**Chlamydomonas reinhardtii CHLRE_11g467597v5 (ABC transporter domain-containing protein)**

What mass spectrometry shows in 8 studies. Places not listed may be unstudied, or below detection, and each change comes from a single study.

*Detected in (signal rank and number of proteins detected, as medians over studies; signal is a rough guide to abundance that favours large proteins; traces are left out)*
cultured cells  #1900 of 4200 (6 studies, 1100 to 3700)

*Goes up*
very low CO2 (24 h) vs high CO2, in wild type [Chlamydomonas reinhardtii CC-4349 cells grown photoautotrophically]: 1.7x (n=6)

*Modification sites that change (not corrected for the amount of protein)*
S506 phosphorylation (CHLRE_11g467597v5): PetD ΔN vs wild type [Chlamydomonas reinhardtii cells]: 3x lower (n=4)